PC 40:0

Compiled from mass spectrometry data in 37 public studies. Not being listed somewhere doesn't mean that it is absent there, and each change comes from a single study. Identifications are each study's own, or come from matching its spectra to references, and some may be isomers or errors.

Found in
liver (Mus musculus) [4 studies]
skeletal muscle (Mus musculus) [3 studies]
sciatic nerve (Mus musculus) [3 studies]
blood plasma (Homo sapiens) [2 studies]
blood plasma (Mus musculus) [2 studies]
kidney (Mus musculus) [2 studies]
cerebral cortex (Mus musculus) [2 studies]
lung airways (Mus musculus) [2 studies]
lung (Mus musculus) [2 studies]
skeletal muscle (Danio rerio) [1 study]
HEK293 cells (Homo sapiens) [1 study]
Huh7 cells (Homo sapiens) [1 study]
K562 cells (Homo sapiens) [1 study]
prostate (Homo sapiens) [1 study]
22Rv1 cells (Homo sapiens) [1 study]
brain organoids (Homo sapiens) [1 study]
HEK293T cells (Homo sapiens) [1 study]
superior frontal grey matter (Homo sapiens) [1 study]
superior frontal white matter (Homo sapiens) [1 study]
superior parietal grey matter (Homo sapiens) [1 study]
superior parietal white matter (Homo sapiens) [1 study]
A375 cells (Homo sapiens) [1 study]
HCT116 spheroids (Homo sapiens) [1 study]
HT-29 spheroids (Homo sapiens) [1 study]
MIA PaCa-2 cells (Homo sapiens) [1 study]
blood (Homo sapiens) [1 study]
foreskin fibroblasts (Homo sapiens) [1 study]
foreskin fibroblasts (Homo sapiens with Human betaherpesvirus 5) [1 study]
small intestine (Mus musculus) [1 study]
retina (Mus musculus) [1 study]
dorsal root ganglion (Mus musculus) [1 study]
epididymal adipose tissue (Mus musculus) [1 study]
blood serum (Mus musculus) [1 study]
lung (Mus musculus with Mycobacterium tuberculosis) [1 study]
heart (Mus musculus) [1 study]
mPDAC1 cells (Mus musculus) [1 study]
pancreatic cancer cells (Mus musculus) [1 study]
brain (Mus musculus) [1 study]
blood plasma (Rattus norvegicus) [1 study]
supraspinatus muscle (Rattus norvegicus) [1 study]
distal colon (Rattus norvegicus) [1 study]
blood serum (Rattus norvegicus) [1 study]
heart (Rattus norvegicus) [1 study]
kidney (Rattus norvegicus) [1 study]
lung (Rattus norvegicus) [1 study]

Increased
aged (112 weeks) vs young (8 weeks) — liver of male C57BL/6J mice — 2.8× (n=5)
lipid-depleted vs lipid-replete serum, in TIFM — KrasG12D; Trp53-null mouse pancreatic ductal adenocarcinoma cells (mPDAC1) cultured in TIFM — 2.4× (n=3)
lipid-depleted vs lipid-replete serum, in TIFM + arginine — KrasG12D; Trp53-null mouse pancreatic ductal adenocarcinoma cells (mPDAC1) cultured in TIFM supplemented with 1.149 mM arginine — 3.3× (n=3)

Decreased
aged (112 weeks) vs young (8 weeks) — cerebral cortex of male C57BL/6J mice — 4.3× (n=5)
cerulenin (IC50, 48 h) vs control — human HCT 116 colorectal cancer spheroids — 3.4× (n=5)
1000 nM methotrexate (24 h) vs vehicle — human K562 cells — 3.5× (n=10)
12 weeks after Mycobacterium tuberculosis infection vs uninfected — lung of adult female BALB/c mice — 1.8× (n=5)
alpha-eleostearic acid (50 uM, 24 h) vs vehicle, in RPMI — mouse pancreatic ductal adenocarcinoma mPDAC1 cells cultured in RPMI — 1.9× (n=3)
alpha-eleostearic acid (50 uM, 24 h) vs vehicle, in TIFM — mouse pancreatic ductal adenocarcinoma mPDAC1 cells cultured in tumor interstitial fluid medium (TIFM) — 1.8× (n=3)
alpha-eleostearic acid (50 uM, 24 h) vs vehicle, in TIFM plus arginine — mouse pancreatic ductal adenocarcinoma mPDAC1 cells cultured in TIFM supplemented with arginine (1.149 mM) — 2× (n=3)
tung oil-BSA vs fatty acid-free BSA, cells in TIFM — mouse mPDAC1 pancreatic cancer cells cultured in TIFM (tumor interstitial fluid medium) — 3.7× (n=3)
arginine supplementation (1.149 mM) vs none, in TIFM with lipid-replete serum — KrasG12D; Trp53-null mouse pancreatic ductal adenocarcinoma cells (mPDAC1) cultured in TIFM supplemented with 1.149 mM arginine vs KrasG12D; Trp53-null mouse pancreatic ductal adenocarcinoma cells (mPDAC1) cultured in TIFM — 2.3× (n=3)